**Polar metabolites and free fatty acids in bone marrow of male C57BL/6J mice on a normal diet**

Bone marrow was collected from adult male C57BL/6J mice fed a standard diet. Amino acids, nucleotides, sugar phosphates and free fatty acids were profiled by HILIC LC-MS in negative ion mode. Marrow consists of blood-forming cells mixed with fat cells, and the proportion of fat cells rises with age and diet.

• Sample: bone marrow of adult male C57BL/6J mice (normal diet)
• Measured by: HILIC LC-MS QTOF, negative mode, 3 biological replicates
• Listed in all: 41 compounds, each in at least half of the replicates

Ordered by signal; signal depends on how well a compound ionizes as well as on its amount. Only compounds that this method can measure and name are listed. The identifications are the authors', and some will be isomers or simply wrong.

Taurine; Palmitic acid; Oleic acid; Stearic acid; Isoleucine; Glutathione; Glutamic acid; Phenylalanine; Aspartic acid; IMP; Valine; Hypoxanthine.
Xanthine; Proline; Inosine; Glutathione disulfide; Tyrosine; UDP-N-acetylglucosamine; UMP; Threonine; Histidine; Glutamine; Methionine; Asparagine.
GMP; Serine; Ornithine; Glucose; CMP; UDP-glucose; Tryptophan; Creatine; Lysine; Glycerol 3-phosphate; Phosphoserine; Alanine.
Citrulline; N-Acetylglucosamine 1-phosphate; UDP-glucuronic acid; UTP; GDP.

Taurine and the free fatty acids palmitic, oleic and stearic acid give the strongest signals, and marrow fat cells are a likely source of the fatty acids. Purine breakdown products such as IMP, hypoxanthine, inosine and xanthine are prominent, which often reflects ATP turnover during tissue handling.